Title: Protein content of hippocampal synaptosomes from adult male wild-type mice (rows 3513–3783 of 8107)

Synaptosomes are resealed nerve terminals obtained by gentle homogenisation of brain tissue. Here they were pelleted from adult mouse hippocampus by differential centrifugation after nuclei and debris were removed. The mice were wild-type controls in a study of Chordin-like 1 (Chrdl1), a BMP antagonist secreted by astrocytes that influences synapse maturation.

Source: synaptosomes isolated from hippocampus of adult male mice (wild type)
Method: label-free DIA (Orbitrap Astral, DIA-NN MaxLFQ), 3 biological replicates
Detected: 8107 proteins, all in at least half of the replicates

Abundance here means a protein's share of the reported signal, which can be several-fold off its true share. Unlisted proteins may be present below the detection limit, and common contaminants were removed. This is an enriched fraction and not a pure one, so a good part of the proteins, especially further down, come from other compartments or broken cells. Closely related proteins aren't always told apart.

3513. Transmembrane protein 70, mitochondrial (Tmem70)	15 ppm
3514. 1-phosphatidylinositol 4,5-bisphosphate phosphodiesterase delta-1 (Plcd1)	15 ppm
3515. Cyclin-dependent kinase 18 (Cdk18)	15 ppm
3516. Serine/threonine-protein kinase 24 (Stk24)	15 ppm
3517. Epidermal growth factor receptor substrate 15 (Eps15)	15 ppm
3518. Interleukin-1 receptor accessory protein-like 1 (Il1rapl1)	15 ppm
3519. Disabled homolog 1 (Dab1)	15 ppm
3520. Tetratricopeptide repeat protein 38 (Ttc38)	15 ppm
3521. Transcription termination factor 2, mitochondrial (Mterf2)	15 ppm
3522. Stathmin-3 (Stmn3)	15 ppm
3523. Histone-binding protein RBBP7 (Rbbp7)	15 ppm
3524. Mitochondrial thiamine pyrophosphate carrier (Slc25a19)	15 ppm
3525. Long-chain-fatty-acid--CoA ligase 5 (Acsl5)	15 ppm
3526. Sodium channel regulatory subunit beta-3 (Scn3b)	15 ppm
3527. DnaJ homolog subfamily B member 14 (Dnajb14)	15 ppm
3528. Serine/threonine-protein kinase PRP4 homolog (Prp4k)	15 ppm
3529. Ubiquitin-protein ligase E3C (Ube3c)	15 ppm
3530. Immunoglobulin-binding protein 1 (Igbp1)	15 ppm
3531. Large ribosomal subunit protein uL1m (Mrpl1)	15 ppm
3532. Csmd2	15 ppm
3533. Ephrin-B3 (Efnb3)	15 ppm
3534. Poly(A) RNA polymerase, mitochondrial (Mtpap)	15 ppm
3535. Iron-sulfur cluster assembly enzyme ISCU (Iscu)	15 ppm
3536. Protein SCO1 homolog, mitochondrial (Sco1)	15 ppm
3537. Transmembrane protein 115 (Tmem115)	15 ppm
3538. Protein phosphatase 1B (Ppm1b)	15 ppm
3539. Neuronal vesicle trafficking-associated protein 2 (Nsg2)	15 ppm
3540. F-box only protein 6 (Fbxo6)	15 ppm
3541. Poly [ADP-ribose] polymerase tankyrase-1 (Tnks)	15 ppm
3542. RalBP1-associated Eps domain-containing protein 2 (Reps2)	15 ppm
3543. Ran GTPase-activating protein 1 (Rangap1)	15 ppm
3544. Transmembrane protein 163 (Tmem163)	15 ppm
3545. Acetyl-coenzyme A synthetase, cytoplasmic (Acss2)	15 ppm
3546. Thymidine kinase 2, mitochondrial (Tk2)	15 ppm
3547. Xaa-Pro aminopeptidase 3 (Xpnpep3)	15 ppm
3548. Cullin-4A (Cul4a)	15 ppm
3549. LHFPL tetraspan subfamily member 4 protein (Lhfpl4)	15 ppm
3550. Axin interactor, dorsalization-associated protein (Aida)	15 ppm
3551. SAP domain-containing ribonucleoprotein (Sarnp)	15 ppm
3552. Myotubularin (Mtm1)	15 ppm
3553. Small ribosomal subunit protein mS35 (Mrps35)	15 ppm
3554. Presenilin-associated rhomboid-like protein, mitochondrial (Parl)	15 ppm
3555. Fragile X messenger ribonucleoprotein 1 (Fmr1)	15 ppm
3556. NmrA-like family domain-containing protein 1 (Nmral1)	15 ppm
3557. Unconventional myosin-Ib (Myo1b)	15 ppm
3558. Slc37a4	15 ppm
3559. Glucose-induced degradation protein 8 homolog (Gid8)	15 ppm
3560. Cilia- and flagella-associated protein 418 (Cfap418)	15 ppm
3561. Ankyrin-1 (Ank1)	15 ppm
3562. Consortin (Cnst)	15 ppm
3563. Tbc1d22b	15 ppm
3564. Small ribosomal subunit protein bS16m (Mrps16)	15 ppm
3565. Glutamyl-tRNA(Gln) amidotransferase subunit A, mitochondrial (Qrsl1)	15 ppm
3566. Ubiquitin-fold modifier 1 (Ufm1)	15 ppm
3567. Sphingosine-1-phosphate lyase 1 (Sgpl1)	15 ppm
3568. Glutaredoxin-2, mitochondrial (Glrx2)	15 ppm
3569. Heterogeneous nuclear ribonucleoprotein L-like (Hnrnpll)	15 ppm
3570. Complement C1q tumor necrosis factor-related protein 4 (C1qtnf4)	15 ppm
3571. Bcl-2-like protein 1 (Bcl2l1)	15 ppm
3572. E3 ubiquitin-protein ligase HECTD1 (Hectd1)	15 ppm
3573. Actin-related protein 2/3 complex subunit 1B (Arpc1b)	15 ppm
3574. Protein kinase C-binding protein NELL2 (Nell2)	15 ppm
3575. Protein MON2 homolog (Mon2)	15 ppm
3576. TBC1 domain family member 10A (Tbc1d10a)	15 ppm
3577. Small G protein signaling modulator 1 (Sgsm1)	15 ppm
3578. Protein AAR2 homolog (Aar2)	15 ppm
3579. Trafficking protein particle complex subunit 2 (Trappc2)	15 ppm
3580. Neuferricin (Cyb5d2)	15 ppm
3581. NEDD8-conjugating enzyme UBE2F (Ube2f)	15 ppm
3582. Diphosphoinositol polyphosphate phosphohydrolase 2 (Nudt4)	15 ppm
3583. Leucine zipper protein 1 (Luzp1)	15 ppm
3584. Parvalbumin alpha (Pvalb)	15 ppm
3585. S2bpcox16	15 ppm
3586. Mannose-P-dolichol utilization defect 1 protein (Mpdu1)	15 ppm
3587. Sodium-dependent phosphate transporter 2 (Slc20a2)	15 ppm
3588. WD repeat-containing protein 44 (Wdr44)	15 ppm
3589. Sodium-dependent phosphate transporter 1 (Slc20a1)	15 ppm
3590. PTB-containing, cubilin and LRP1-interacting protein (Pid1)	15 ppm
3591. CD44 antigen (Cd44)	15 ppm
3592. Inward rectifier potassium channel 13 (Kcnj13)	15 ppm
3593. Peptidyl-prolyl cis-trans isomerase FKBP1B (Fkbp1b)	15 ppm
3594. Csl	15 ppm
3595. Mothers against decapentaplegic homolog 3 (Smad3)	15 ppm
3596. Sodium- and chloride-dependent taurine transporter (Slc6a6)	15 ppm
3597. Protein tyrosine phosphatase type IVA 1 (Ptp4a1)	15 ppm
3598. UDP-N-acetylhexosamine pyrophosphorylase-like protein 1 (Uap1l1)	15 ppm
3599. FAD-linked sulfhydryl oxidase ALR (Gfer)	15 ppm
3600. Beclin-1 (Becn1)	15 ppm
3601. Protein Aster-A (Gramd1a)	15 ppm
3602. Trimeric intracellular cation channel type A (Tmem38a)	15 ppm
3603. Translation initiation factor eIF2B subunit epsilon (Eif2b5)	15 ppm
3604. Endoplasmic reticulum lectin 1 (Erlec1)	14 ppm
3605. Acidic leucine-rich nuclear phosphoprotein 32 family member E (Anp32e)	14 ppm
3606. Protein-serine O-palmitoleoyltransferase porcupine (Porcn)	14 ppm
3607. Ras-related protein Rab-36 (Rab36)	14 ppm
3608. Cystathionine beta-synthase (Cbs)	14 ppm
3609. PDZ and LIM domain protein 1 (Pdlim1)	14 ppm
3610. Ankyrin repeat domain-containing protein 27 (Ankrd27)	14 ppm
3611. Lon protease homolog 2, peroxisomal (Lonp2)	14 ppm
3612. Periodic tryptophan protein 1 homolog (Pwp1)	14 ppm
3613. Ubiquinol-cytochrome c reductase complex assembly factor 2 (Uqcc2)	14 ppm
3614. Adipocyte-related X-chromosome expressed sequence 1 (Arxes1/Arxes2)	14 ppm
3615. Mitoguardin 2 (Miga2)	14 ppm
3616. Tubulin--tyrosine ligase-like protein 12 (Ttll12)	14 ppm
3617. Elongator complex protein 1 (Elp1)	14 ppm
3618. Thiosulfate sulfurtransferase/rhodanese-like domain-containing protein 3 (Tstd3)	14 ppm
3619. Sodium channel protein type 8 subunit alpha (Scn8a)	14 ppm
3620. Pcdhac2	14 ppm
3621. Alpha-aminoadipic semialdehyde synthase, mitochondrial (Aass)	14 ppm
3622. Extended synaptotagmin-2 (Esyt2)	14 ppm
3623. Mitochondrial glutathione transporter SLC25A40 (Slc25a40)	14 ppm
3624. Enhancer of rudimentary homolog (Erh)	14 ppm
3625. Rho family-interacting cell polarization regulator 1 (Ripor1)	14 ppm
3626. Protein farnesyltransferase/geranylgeranyltransferase type-1 subunit alpha (Fnta)	14 ppm
3627. DnaJ homolog subfamily B member 4 (Dnajb4)	14 ppm
3628. N-alpha-acetyltransferase 25, NatB auxiliary subunit (Naa25)	14 ppm
3629. Iron-sulfur cluster co-chaperone protein HscB (Hscb)	14 ppm
3630. Isochorismatase domain-containing protein 1 (Isoc1)	14 ppm
3631. Phytanoyl-CoA dioxygenase domain-containing protein 1 (Phyhd1)	14 ppm
3632. Acyl-CoA 6-desaturase (Fads2)	14 ppm
3633. Armadillo repeat-containing X-linked protein 2 (Armcx2)	14 ppm
3634. GTP-binding protein 1 (Gtpbp1)	14 ppm
3635. Scaffold protein ILK (Ilk)	14 ppm
3636. Legumain (Lgmn)	14 ppm
3637. Phosphatidylinositol 3-kinase regulatory subunit alpha (Pik3r1)	14 ppm
3638. Inactive phospholipase C-like protein 1 (Plcl1)	14 ppm
3639. Lactosylceramide alpha-2,3-sialyltransferase (St3gal5)	14 ppm
3640. Large ribosomal subunit protein bL21m (Mrpl21)	14 ppm
3641. Matrilin-4 (Matn4)	14 ppm
3642. Receptor expression-enhancing protein 1 (Reep1)	14 ppm
3643. Small ribosomal subunit protein mS23 (Mrps23)	14 ppm
3644. Aldehyde dehydrogenase family 3 member B1 (Aldh3b1)	14 ppm
3645. Translocation protein SEC63 homolog (Sec63)	14 ppm
3646. Glutamine--tRNA ligase (Qars1)	14 ppm
3647. ADP-ribose pyrophosphatase, mitochondrial (Nudt9)	14 ppm
3648. ATP-dependent RNA helicase DDX25 (Ddx25)	14 ppm
3649. Na(+)/H(+) exchange regulatory cofactor NHE-RF2 (Nherf2)	14 ppm
3650. Phospholipase ABHD3 (Abhd3)	14 ppm
3651. Presenilin-1 (Psen1)	14 ppm
3652. Gamma-aminobutyric acid receptor subunit alpha-3 (Gabra3)	14 ppm
3653. Cytospin-A (Specc1l)	14 ppm
3654. Segment polarity protein dishevelled homolog DVL-3 (Dvl3)	14 ppm
3655. Lysosomal acid glucosylceramidase (Gba1)	14 ppm
3656. Dedicator of cytokinesis protein 7 (Dock7)	14 ppm
3657. Hyaluronan and proteoglycan link protein 2 (Hapln2)	14 ppm
3658. GTPase-activating protein and VPS9 domain-containing protein 1 (Gapvd1)	14 ppm
3659. F-actin-uncapping protein LRRC16A (Carmil1)	14 ppm
3660. Cadherin-9 (Cdh9)	14 ppm
3661. Heterogeneous nuclear ribonucleoprotein D-like (Hnrnpdl)	14 ppm
3662. IgLON family member 5 (Iglon5)	14 ppm
3663. Dolichyldiphosphatase 1 (Dolpp1)	14 ppm
3664. Cytohesin-1 (Cyth1)	14 ppm
3665. Migration and invasion enhancer 1 (Mien1)	14 ppm
3666. EH domain-binding protein 1 (Ehbp1)	14 ppm
3667. Voltage-gated potassium channel subunit beta-1 (Kcnab1)	14 ppm
3668. G protein-coupled receptor kinase 3 (Grk3)	14 ppm
3669. Dual specificity mitogen-activated protein kinase kinase 6 (Map2k6)	14 ppm
3670. DnaJ homolog subfamily C member 30, mitochondrial (Dnajc30)	14 ppm
3671. Tubulin-specific chaperone A (Tbca)	14 ppm
3672. Contactin-4 (Cntn4)	14 ppm
3673. Phosphoribosylformylglycinamidine synthase (Pfas)	14 ppm
3674. Prominin-1 (Prom1)	14 ppm
3675. Alpha/beta hydrolase domain-containing protein 17C (Abhd17c)	14 ppm
3676. Vacuolar fusion protein MON1 homolog A (Mon1a)	14 ppm
3677. Protein Hikeshi (Hikeshi)	14 ppm
3678. RUS family member 1 (Rusf1)	14 ppm
3679. Trophoblast glycoprotein (Tpbg)	14 ppm
3680. Carbonic anhydrase 7 (Ca7)	14 ppm
3681. E3 ubiquitin-protein ligase HECW2 (Hecw2)	14 ppm
3682. Ubiquitin-associated protein 1 (Ubap1)	14 ppm
3683. Cytoplasmic polyadenylation element-binding protein 2 (Cpeb2)	14 ppm
3684. Ephrin type-A receptor 6 (Epha6)	14 ppm
3685. Enhancer of mRNA-decapping protein 4 (Edc4)	14 ppm
3686. Leucine-rich repeat transmembrane protein FLRT2 (Flrt2)	14 ppm
3687. Mitochondrial potassium channel (Ccdc51)	14 ppm
3688. Leucine-rich repeat-containing protein 4C (Lrrc4c)	14 ppm
3689. Translation initiation factor IF-2, mitochondrial (Mtif2)	14 ppm
3690. Brefeldin A-inhibited guanine nucleotide-exchange protein 3 (Arfgef3)	13 ppm
3691. Copper transport protein ATOX1 (Atox1)	13 ppm
3692. Pcdh7	13 ppm
3693. Tyrosine-protein kinase FRK (Frk)	13 ppm
3694. Osteoclast-stimulating factor 1 (Ostf1)	13 ppm
3695. Phosphatidylinositol 3,4,5-trisphosphate-dependent Rac exchanger 2 protein (Prex2)	13 ppm
3696. Tetratricopeptide repeat protein 1 (Ttc1)	13 ppm
3697. WD repeat-containing protein 41 (Wdr41)	13 ppm
3698. Translocation protein SEC62 (Sec62)	13 ppm
3699. Geranylgeranyl pyrophosphate synthase (Ggps1)	13 ppm
3700. Tripartite motif-containing protein 44 (Trim44)	13 ppm, detected in 2 of 3
3701. Engulfment and cell motility protein 1 (Elmo1)	13 ppm
3702. Mitochondrial ornithine transporter 1 (Slc25a15)	13 ppm
3703. Hematopoietic progenitor cell antigen CD34 (Cd34)	13 ppm
3704. Protein HTATIP2 (Htatip2)	13 ppm
3705. Bifunctional 3'-phosphoadenosine 5'-phosphosulfate synthase 2 (Papss2)	13 ppm
3706. Small ribosomal subunit protein uS12m (Mrps12)	13 ppm
3707. Fibroblast growth factor receptor 3 (Fgfr3)	13 ppm
3708. Palmdelphin (Palmd)	13 ppm
3709. Ena/VASP-like protein (Evl)	13 ppm
3710. Trafficking protein particle complex subunit 11 (Trappc11)	13 ppm
3711. Cleavage and polyadenylation specificity factor subunit 6 (Cpsf6)	13 ppm
3712. Echinoderm microtubule-associated protein-like 2 (Eml2)	13 ppm
3713. 3-ketodihydrosphingosine reductase (Kdsr)	13 ppm
3714. Integrin alpha-6 (Itga6)	13 ppm
3715. RNA-binding protein 3 (Rbm3)	13 ppm
3716. ATP-dependent RNA helicase DDX19A (Ddx19a)	13 ppm
3717. CDGSH iron-sulfur domain-containing protein 3, mitochondrial (Cisd3)	13 ppm
3718. GAS2-like protein 1 (Gas2l1)	13 ppm
3719. GRIP and coiled-coil domain-containing protein 2 (Gcc2)	13 ppm
3720. Ephrin type-A receptor 5 (Epha5)	13 ppm
3721. Sorting nexin-25 (Snx25)	13 ppm
3722. WASH complex subunit 4 (Washc4)	13 ppm
3723. Elongator complex protein 4 (Elp4)	13 ppm
3724. Intersectin-2 (Itsn2)	13 ppm
3725. Polyisoprenoid diphosphate/phosphate phosphohydrolase PLPP6 (Plpp6)	13 ppm
3726. Tyrosine-protein kinase ABL2 (Abl2)	13 ppm
3727. WD repeat-containing protein 11 (Wdr11)	13 ppm
3728. Probable E3 ubiquitin-protein ligase HERC4 (Herc4)	13 ppm
3729. Golgin subfamily A member 2 (Golga2)	13 ppm
3730. Voltage-gated potassium channel KCNC3 (Kcnc3)	13 ppm
3731. Sorting nexin-16 (Snx16)	13 ppm
3732. Galactocerebrosidase (Galc)	13 ppm
3733. YjeF N-terminal domain-containing protein 3 (Yjefn3)	13 ppm
3734. Retinol-binding protein 1 (Rbp1)	13 ppm
3735. Cadherin EGF LAG seven-pass G-type receptor 2 (Celsr2)	13 ppm
3736. Kinesin-associated protein 3 (Kifap3)	13 ppm
3737. Lanosterol 14-alpha demethylase (Cyp51a1)	13 ppm
3738. Ganglioside-induced differentiation-associated protein 2 (Gdap2)	13 ppm
3739. Diphosphoinositol polyphosphate phosphohydrolase 3-alpha (Nudt10/Nudt11)	13 ppm
3740. Ubiquitin-like protein 4A (Ubl4a)	13 ppm
3741. ABI gene family member 3 (Abi3)	13 ppm
3742. TBC1 domain family member 5 (Tbc1d5)	13 ppm
3743. Leucine-rich repeat protein SHOC-2 (Shoc2)	13 ppm
3744. Pannexin-1 (Panx1)	13 ppm
3745. Stromal cell-derived factor 2-like protein 1 (Sdf2l1)	13 ppm
3746. Protein S100-A16 (S100a16)	13 ppm
3747. Sulfide:quinone oxidoreductase, mitochondrial (Sqor)	13 ppm
3748. Protein phosphatase 1 regulatory subunit 12C (Ppp1r12c)	13 ppm
3749. Scaffold attachment factor B1 (Safb)	13 ppm
3750. Ribosomal protein eL22-like 1 (Rpl22l1)	13 ppm
3751. Pre-rRNA-processing protein TSR2 homolog (Tsr2)	13 ppm
3752. Alpha-ketoglutarate-dependent dioxygenase FTO (Fto)	13 ppm
3753. Procollagen-lysine,2-oxoglutarate 5-dioxygenase 1 (Plod1)	13 ppm
3754. Prelamin-A/C (Lmna)	13 ppm
3755. DnaJ homolog subfamily B member 12 (Dnajb12)	13 ppm
3756. Adhesion G-protein coupled receptor G1 (Adgrg1)	13 ppm
3757. Phosphatidylinositol 3,4,5-trisphosphate-dependent Rac exchanger 1 protein (Prex1)	13 ppm
3758. NADPH:adrenodoxin oxidoreductase, mitochondrial (Fdxr)	13 ppm
3759. Protein YIPF5 (Yipf5)	13 ppm
3760. Interferon-inducible double-stranded RNA-dependent protein kinase activator A (Prkra)	13 ppm
3761. Ankyrin repeat and MYND domain-containing protein 2 (Ankmy2)	13 ppm
3762. E3 ubiquitin-protein ligase MIB1 (Mib1)	13 ppm
3763. Chloride intracellular channel protein 1 (Clic1)	13 ppm
3764. Large ribosomal subunit protein eL37 (Rpl37)	13 ppm
3765. GRB10-interacting GYF protein 1 (Gigyf1)	13 ppm
3766. Endoplasmic reticulum mannosyl-oligosaccharide 1,2-alpha-mannosidase (Man1b1)	13 ppm
3767. Anillin (Anln)	13 ppm
3768. Branched-chain alpha-ketoacid dehydrogenase kinase (Bckdk)	13 ppm
3769. Tether containing UBX domain for GLUT4 (Aspscr1)	13 ppm
3770. TBC1 domain family member 20 (Tbc1d20)	13 ppm
3771. Mitochondrial ubiquitin ligase activator of NFKB 1 (Mul1)	13 ppm
3772. Tyrosine-protein phosphatase non-receptor type 1 (Ptpn1)	13 ppm
3773. Protein kinase C delta type (Prkcd)	13 ppm
3774. Histone deacetylase 2 (Hdac2)	13 ppm
3775. Dolichyl-phosphate beta-glucosyltransferase (Alg5)	13 ppm
3776. Methyl-CpG-binding protein 2 (Mecp2)	13 ppm
3777. Ubiquitin carboxyl-terminal hydrolase 24 (Usp24)	13 ppm
3778. Transmembrane protein 132D (Tmem132d)	13 ppm
3779. TBC1 domain family member 17 (Tbc1d17)	13 ppm
3780. Ras-related protein Rab-33A (Rab33a)	13 ppm
3781. Coiled-coil domain-containing protein 92 (Ccdc92)	13 ppm
3782. Diacylglycerol kinase eta (Dgkh)	13 ppm
3783. Adhesion G protein-coupled receptor A1 (Adgra1)	13 ppm